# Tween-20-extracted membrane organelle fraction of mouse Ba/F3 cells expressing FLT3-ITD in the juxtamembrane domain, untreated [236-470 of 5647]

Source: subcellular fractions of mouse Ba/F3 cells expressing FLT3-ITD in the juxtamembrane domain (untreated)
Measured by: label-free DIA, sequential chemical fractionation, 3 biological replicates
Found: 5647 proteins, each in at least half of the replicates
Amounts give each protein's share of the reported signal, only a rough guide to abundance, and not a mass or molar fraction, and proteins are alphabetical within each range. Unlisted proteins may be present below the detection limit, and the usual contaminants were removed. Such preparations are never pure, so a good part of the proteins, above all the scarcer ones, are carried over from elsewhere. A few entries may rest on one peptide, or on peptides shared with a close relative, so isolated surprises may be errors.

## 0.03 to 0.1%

| gene | accession | protein |
| --- | --- | --- |
| Abracl | Q4KML4 | Costars family protein ABRACL |
| Acadl | P51174 | Long-chain specific acyl-CoA dehydrogenase, mitochondrial |
| Acadm | P45952 | Medium-chain specific acyl-CoA dehydrogenase, mitochondrial |
| Acads | Q07417 | Short-chain specific acyl-CoA dehydrogenase, mitochondrial |
| Acly | Q91V92 | ATP-citrate synthase |
| Acot13 | Q9CQR4 | Acyl-coenzyme A thioesterase 13 |
| Acp6 | Q8BP40 | Lysophosphatidic acid phosphatase type 6 |
| Acsf2 | Q8VCW8 | Medium-chain acyl-CoA ligase ACSF2, mitochondrial |
| Actr2 | P61161 | Actin-related protein 2 |
| Actr3 | Q99JY9 | Actin-related protein 3 |
| Agps | Q8C0I1 | Alkyldihydroxyacetonephosphate synthase, peroxisomal |
| Ahcy | P50247 | Adenosylhomocysteinase |
| Aifm1 | Q9Z0X1 | Apoptosis-inducing factor 1, mitochondrial |
| Akr1b1 | P45376 | Aldo-keto reductase family 1 member B1 |
| Aldh18a1 | Q9Z110 | Delta-1-pyrroline-5-carboxylate synthase |
| Anp32e | P97822 | Acidic leucine-rich nuclear phosphoprotein 32 family member E |
| Anxa5 | P48036 | Annexin A5 |
| Apmap | Q9D7N9 | Adipocyte plasma membrane-associated protein |
| Arcn1 | Q5XJY5 | Coatomer subunit delta |
| Arhgdib | Q61599 | Rho GDP-dissociation inhibitor 2 |
| Arpc4 | P59999 | Actin-related protein 2/3 complex subunit 4 |
| Asna1 | Asna1 |  |
| Asph | Q8BSY0 | Aspartyl/asparaginyl beta-hydroxylase |
| Atic | Q9CWJ9 | Bifunctional purine biosynthesis protein ATIC |
| Atox1 | O08997 | Copper transport protein ATOX1 |
| Atp2a2 | O55143 | Sarcoplasmic/endoplasmic reticulum calcium ATPase 2 |
| Atp2a3 | Q64518 | Sarcoplasmic/endoplasmic reticulum calcium ATPase 3 |
| Atp5f1d | Q9D3D9 | ATP synthase F(1) complex subunit delta, mitochondrial |
| Atp5mg | Q9CPQ8 | ATP synthase F(0) complex subunit g, mitochondrial |
| Cacybp | Q9CXW3 | Calcyclin-binding protein |
| Cap1 | P40124 | Adenylyl cyclase-associated protein 1 |
| Capzb | P47757 | F-actin-capping protein subunit beta |
| Cbwd1 | Cbwd1 |  |
| Cbx1 | P83917 | Chromobox protein homolog 1 |
| Cct4 | P80315 | T-complex protein 1 subunit delta |
| Cct5 | P80316 | T-complex protein 1 subunit epsilon |
| Cct7 | P80313 | T-complex protein 1 subunit eta |
| Cd44 | P15379 | CD44 antigen |
| Cd47 | Q61735 | Leukocyte surface antigen CD47 |
| Cdc42 | P60766 | Cell division control protein 42 homolog |
| Chchd2 | Q9D1L0 | Coiled-coil-helix-coiled-coil-helix domain-containing protein 2 |
| Clic1 | Q9Z1Q5 | Chloride intracellular channel protein 1 |
| Clpp | O88696 | ATP-dependent Clp protease proteolytic subunit, mitochondrial |
| Cltc | Q68FD5 | Clathrin heavy chain 1 |
| Cnpy3 | Q9DAU1 | Protein canopy homolog 3 |
| Cnpy4 | Q8BQ47 | Protein canopy homolog 4 |
| Copa | Q8CIE6 | Coatomer subunit alpha |
| Coro1a | O89053 | Coronin-1A |
| Cpox | P36552 | Oxygen-dependent coproporphyrinogen-III oxidase, mitochondrial |
| Cpt2 | P52825 | Carnitine O-palmitoyltransferase 2, mitochondrial |
| Cyb5r3 | Q9DCN2 | NADH-cytochrome b5 reductase 3 |
| Cyc1 | Q9D0M3 | Cytochrome c1, heme protein, mitochondrial |
| Dars | Dars |  |
| Ddost | O54734 | Dolichyl-diphosphooligosaccharide--protein glycosyltransferase 48 kDa subunit |
| Ddx39b | Q9Z1N5 | Spliceosome RNA helicase Ddx39b |
| Dhrs7 | Q9CXR1 | Dehydrogenase/reductase SDR family member 7 |
| Dhx9 | O70133 | ATP-dependent RNA helicase A |
| Dlat | Q8BMF4 | Dihydrolipoyllysine-residue acetyltransferase component of pyruvate dehydrogenase complex, mitochondrial |
| Dlst | Q9D2G2 | Dihydrolipoyllysine-residue succinyltransferase component of 2-oxoglutarate dehydrogenase complex, mitochondrial |
| Dnajc3 | Q91YW3 | DnaJ homolog subfamily C member 3 |
| Dut | Q9CQ43 | Deoxyuridine 5'-triphosphate nucleotidohydrolase |
| Eci1 | P42125 | Enoyl-CoA delta isomerase 1, mitochondrial |
| Eef1d | P57776 | Elongation factor 1-delta |
| Elavl1 | P70372 | ELAV-like protein 1 |
| Emilin2 | Q8K482 | EMILIN-2 |
| Erap1 | Q9EQH2 | Endoplasmic reticulum aminopeptidase 1 |
| Esyt1 | Q3U7R1 | Extended synaptotagmin-1 |
| Fabp5 | Q05816 | Fatty acid-binding protein 5 |
| Fam162a | Q9D6U8 | Protein FAM162A |
| Fam3c | Q91VU0 | Protein FAM3C |
| Fam49b | Fam49b |  |
| Fasn | P19096 | Fatty acid synthase |
| Fau | P62862 | Ubiquitin-like FUBI-ribosomal protein eS30 fusion protein |
| Fermt3 | Q8K1B8 | Fermitin family homolog 3 |
| Fis1 | Q9CQ92 | Mitochondrial fission 1 protein |
| Fkbp4 | P30416 | Peptidyl-prolyl cis-trans isomerase FKBP4 |
| Fubp1 | Q91WJ8 | Far upstream element-binding protein 1 |
| Fv4 | P11370 | Retrovirus-related Env polyprotein from Fv-4 locus |
| Galk1 | Q9R0N0 | Galactokinase |
| Gars | Gars |  |
| Gdi2 | Q61598 | Rab GDP dissociation inhibitor beta |
| Gfm1 | Q8K0D5 | Elongation factor G, mitochondrial |
| Gm5483 | Gm5483 |  |
| Gnai2 | P08752 | Guanine nucleotide-binding protein G(i) subunit alpha-2 |
| Gnb2 | P62880 | Guanine nucleotide-binding protein G(I)/G(S)/G(T) subunit beta-2 |
| Golph3l | Q8R088 | Golgi phosphoprotein 3-like |
| Grpel1 | Q99LP6 | GrpE protein homolog 1, mitochondrial |
| Gsn | P13020 | Gelsolin |
| Gusb | P12265 | Beta-glucuronidase |
| Gzmb | P04187 | Granzyme B(G,H) |
| Hadha | Q8BMS1 | Trifunctional enzyme subunit alpha, mitochondrial |
| Hint1 | P70349 | Adenosine 5'-monophosphoramidase HINT1 |
| Hist1h1b | Hist1h1b |  |
| Hk3 | Q3TRM8 | Hexokinase-3 |
| Hnrnpdl | Q9Z130 | Heterogeneous nuclear ribonucleoprotein D-like |
| Hnrnpul2 | Q00PI9 | Heterogeneous nuclear ribonucleoprotein U-like protein 2 |
| Hprt1 | P00493 | Hypoxanthine-guanine phosphoribosyltransferase |
| Hsd17b10 | O08756 | 3-hydroxyacyl-CoA dehydrogenase type-2 |
| Hspa4 | Q61316 | Heat shock 70 kDa protein 4 |
| Iars2 | Q8BIJ6 | Isoleucine--tRNA ligase, mitochondrial |
| Ide | Q9JHR7 | Insulin-degrading enzyme |
| Idh3g | P70404 | Isocitrate dehydrogenase [NAD] subunit gamma 1, mitochondrial |
| Ifitm1 | Q9D103 | Interferon-induced transmembrane protein 1 |
| Igfbp4 | P47879 | Insulin-like growth factor-binding protein 4 |
| Immt | Q8CAQ8 | MICOS complex subunit Mic60 |
| Impdh2 | P24547 | Inosine-5'-monophosphate dehydrogenase 2 |
| Khsrp | Q3U0V1 | Far upstream element-binding protein 2 |
| Kpnb1 | P70168 | Importin subunit beta-1 |
| Lamp2 | P17047 | Lysosome-associated membrane glycoprotein 2 |
| Ldah | Q8BVA5 | Lipid droplet-associated hydrolase |
| Lman1 | Q9D0F3 | Protein ERGIC-53 |
| Lman2 | Q9DBH5 | Vesicular integral-membrane protein VIP36 |
| Lrpap1 | P55302 | Alpha-2-macroglobulin receptor-associated protein |
| Lrpprc | Q6PB66 | Leucine-rich PPR motif-containing protein, mitochondrial |
| Lrrc59 | Q922Q8 | Leucine-rich repeat-containing protein 59 |
| Lss | Q8BLN5 | Lanosterol synthase |
| Lta4h | P24527 | Leukotriene A-4 hydrolase |
| M6pr | P24668 | Cation-dependent mannose-6-phosphate receptor |
| Man2b1 | O09159 | Lysosomal alpha-mannosidase |
| Map3k19 | E9Q3S4 | Mitogen-activated protein kinase kinase kinase 19 |
| Mat2a | Q3THS6 | S-adenosylmethionine synthase isoform type-2 |
| Mlec | Q6ZQI3 | Malectin |
| Mrpl24 | Q9CQ06 | Large ribosomal subunit protein uL24m |
| Msn | P26041 | Moesin |
| Myl6 | Q60605 | Myosin light polypeptide 6 |
| Nars | Nars |  |
| Ndufa2 | Q9CQ75 | NADH dehydrogenase [ubiquinone] 1 alpha subcomplex subunit 2 |
| Ndufv2 | Q9D6J6 | NADH dehydrogenase [ubiquinone] flavoprotein 2, mitochondrial |
| Nt5c3a | Q9D020 | Cytosolic 5'-nucleotidase 3A |
| Ostf1 | Q62422 | Osteoclast-stimulating factor 1 |
| Pa2g4 | P50580 | Proliferation-associated protein 2G4 |
| Paics | Q9DCL9 | Bifunctional phosphoribosylaminoimidazole carboxylase/phosphoribosylaminoimidazole succinocarboxamide synthetase |
| Pcbp2 | Q61990 | Poly(rC)-binding protein 2 |
| Pcca | Q91ZA3 | Propionyl-CoA carboxylase alpha chain, mitochondrial |
| Pck2 | Q8BH04 | Phosphoenolpyruvate carboxykinase [GTP], mitochondrial |
| Pcyox1 | Q9CQF9 | Prenylcysteine oxidase 1 |
| Pdhb | Q9D051 | Pyruvate dehydrogenase E1 component subunit beta, mitochondrial |
| Pfkp | Q9WUA3 | ATP-dependent 6-phosphofructokinase, platelet type |
| Pgls | Q9CQ60 | 6-phosphogluconolactonase |
| Pgm1 | Q9D0F9 | Phosphoglucomutase-1 |
| Pgrmc1 | O55022 | Membrane-associated progesterone receptor component 1 |
| Pitrm1 | Q8K411 | Presequence protease, mitochondrial |
| Plod1 | Q9R0E2 | Procollagen-lysine,2-oxoglutarate 5-dioxygenase 1 |
| Plod3 | Q9R0E1 | Multifunctional procollagen lysine hydroxylase and glycosyltransferase LH3 |
| Pmpcb | Q9CXT8 | Mitochondrial-processing peptidase subunit beta |
| Por | P37040 | NADPH--cytochrome P450 reductase |
| Ppa1 | Q9D819 | Inorganic pyrophosphatase |
| Ppif | Q99KR7 | Peptidyl-prolyl cis-trans isomerase F, mitochondrial |
| Ppp2r1a | Q76MZ3 | Serine/threonine-protein phosphatase 2A 65 kDa regulatory subunit A alpha isoform |
| Psma1 | Q9R1P4 | Proteasome subunit alpha type-1 |
| Psma3 | O70435 | Proteasome subunit alpha type-3 |
| Psma5 | Q9Z2U1 | Proteasome subunit alpha type-5 |
| Psmb1 | O09061 | Proteasome subunit beta type-1 |
| Psme1 | P97371 | Proteasome activator complex subunit 1 |
| Ptbp1 | P17225 | Polypyrimidine tract-binding protein 1 |
| Ptprc | P06800 | Receptor-type tyrosine-protein phosphatase C |
| Rab10 | P61027 | Ras-related protein Rab-10 |
| Rab1b | Q9D1G1 | Ras-related protein Rab-1B |
| Rab2a | P53994 | Ras-related protein Rab-2A |
| Rab33b | O35963 | Ras-related protein Rab-33B |
| Rac2 | Q05144 | Ras-related C3 botulinum toxin substrate 2 |
| Raly | Q64012 | RNA-binding protein Raly |
| Ranbp1 | P34022 | Ran-specific GTPase-activating protein |
| Rbm3 | O89086 | RNA-binding protein 3 |
| Rcc2 | Q8BK67 | Protein RCC2 |
| Rdh11 | Q9QYF1 | Retinol dehydrogenase 11 |
| Reep5 | Q60870 | Receptor expression-enhancing protein 5 |
| Rhoa | Q9QUI0 | Transforming protein RhoA |
| Rhog | P84096 | Rho-related GTP-binding protein RhoG |
| Rmdn1 | Q9DCV4 | Regulator of microtubule dynamics protein 1 |
| Rpl10a | P53026 | Large ribosomal subunit protein uL1 |
| Rpl15 | Q9CZM2 | Large ribosomal subunit protein eL15 |
| Rpl17 | Q9CPR4 | Large ribosomal subunit protein uL22 |
| Rpl19 | P84099 | Large ribosomal subunit protein eL19 |
| Rpl21 | O09167 | Large ribosomal subunit protein eL21 |
| Rpl22 | P67984 | Large ribosomal subunit protein eL22 |
| Rpl23 | P62830 | Large ribosomal subunit protein uL14 |
| Rpl27 | P61358 | Large ribosomal subunit protein eL27 |
| Rpl28 | P41105 | Large ribosomal subunit protein eL28 |
| Rpl3 | P27659 | Large ribosomal subunit protein uL3 |
| Rpl30 | P62889 | Large ribosomal subunit protein eL30 |
| Rpl31 | P62900 | Large ribosomal subunit protein eL31 |
| Rpl36 | P47964 | Large ribosomal subunit protein eL36 |
| Rpl38 | Q9JJI8 | Large ribosomal subunit protein eL38 |
| Rpl5 | P47962 | Large ribosomal subunit protein uL18 |
| Rpl6 | P47911 | Large ribosomal subunit protein eL6 |
| Rpl7 | P14148 | Large ribosomal subunit protein uL30 |
| Rpl8 | P62918 | Large ribosomal subunit protein uL2 |
| Rpn2 | Q9DBG6 | Dolichyl-diphosphooligosaccharide--protein glycosyltransferase subunit 2 |
| Rps11 | P62281 | Small ribosomal subunit protein uS17 |
| Rps16 | P14131 | Small ribosomal subunit protein uS9 |
| Rps17 | P63276 | Small ribosomal subunit protein eS17 |
| Rps19 | Q9CZX8 | Small ribosomal subunit protein eS19 |
| Rps2 | P25444 | Small ribosomal subunit protein uS5 |
| Rps20 | P60867 | Small ribosomal subunit protein uS10 |
| Rps21 | Q9CQR2 | Small ribosomal subunit protein eS21 |
| Rps26 | P62855 | Small ribosomal subunit protein eS26 |
| Rps5 | P97461 | Small ribosomal subunit protein uS7 |
| S100a9 | P31725 | Protein S100-A9 |
| Sigmar1 | O55242 | Sigma non-opioid intracellular receptor 1 |
| Slc25a12 | Q8BH59 | Electrogenic aspartate/glutamate antiporter SLC25A12, mitochondrial |
| Slc25a4 | P48962 | ADP/ATP translocase 1 |
| Snrpd2 | P62317 | Small nuclear ribonucleoprotein Sm D2 |
| Snrpd3 | P62320 | Small nuclear ribonucleoprotein Sm D3 |
| Snx3 | O70492 | Sorting nexin-3 |
| Spp1 | P10923 | Osteopontin |
| Srm | Q64674 | Spermidine synthase |
| Srsf3 | P84104 | Serine/arginine-rich splicing factor 3 |
| Ssb | P32067 | Lupus La protein homolog |
| St13 | Q99L47 | Hsc70-interacting protein |
| Sub1 | P11031 | Activated RNA polymerase II transcriptional coactivator p15 |
| Sucla2 | Q9Z2I9 | Succinate--CoA ligase [ADP-forming] subunit beta, mitochondrial |
| Sumf2 | Q8BPG6 | Inactive C-alpha-formylglycine-generating enzyme 2 |
| Syncrip | Q7TMK9 | Heterogeneous nuclear ribonucleoprotein Q |
| Taldo1 | Q93092 | Transaldolase |
| Tcp1 | P11983 | T-complex protein 1 subunit alpha |
| Tgfb1 | P04202 | Transforming growth factor beta-1 proprotein |
| Timm13 | P62075 | Mitochondrial import inner membrane translocase subunit Tim13 |
| Timm44 | O35857 | Mitochondrial import inner membrane translocase subunit TIM44 |
| Tmed9 | Q99KF1 | Transmembrane emp24 domain-containing protein 9 |
| Tmx3 | Q8BXZ1 | Protein disulfide-isomerase TMX3 |
| Tpd52l2 | Q9CYZ2 | Tumor protein D54 |
| Tpt1 | P63028 | Translationally-controlled tumor protein |
| Tra2b | P62996 | Transformer-2 protein homolog beta |
| Tubb4b | P68372 | Tubulin beta-4B chain |
| U2af2 | P26369 | Splicing factor U2AF 65 kDa subunit |
| Uba1 | Q02053 | Ubiquitin-like modifier-activating enzyme 1 |
| Ube2l3 | P68037 | Ubiquitin-conjugating enzyme E2 L3 |
| Ube2n | P61089 | Ubiquitin-conjugating enzyme E2 N |
| Uqcrc2 | Q9DB77 | Cytochrome b-c1 complex subunit 2, mitochondrial |
| Usp14 | Q9JMA1 | Ubiquitin carboxyl-terminal hydrolase 14 |
| Xpnpep1 | Q6P1B1 | Xaa-Pro aminopeptidase 1 |
| Ybx1 | P62960 | Y-box-binding protein 1 |
| Ywhag | P61982 | 14-3-3 protein gamma |
| Zadh2 | Zadh2 |  |